**THOC7, THO complex subunit 7 homolog, Sus scrofa**

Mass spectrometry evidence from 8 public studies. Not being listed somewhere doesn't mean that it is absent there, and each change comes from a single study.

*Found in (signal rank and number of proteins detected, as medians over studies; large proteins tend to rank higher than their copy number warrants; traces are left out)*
- jejunum  rank 1400 of 3500 (1 study)
- endometrium  rank 1800 of 5100 (1 study)
- cecum  rank 1600 of 3500 (1 study)
- distal colon  rank 1800 of 3200 (1 study)
- granulosa cells  rank 2500 of 4300 (1 study)
- pancreatic ductal organoids  rank 3600 of 8300 (1 study)
- left atrium  rank 3400 of 5200 (1 study)
- left ventricle  rank 3400 of 5000 (1 study)
- right atrium  rank 3400 of 5200 (1 study)
- pancreas  rank 4000 of 6500 (2 studies, 3300 to 4800)
- anterior pituitary cells  rank 4300 of 6400 (1 study)

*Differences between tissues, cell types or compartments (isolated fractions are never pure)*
- jejunum vs proximal colon, in gastrointestinal mucus of adult pig: 1.4-fold higher (n=3)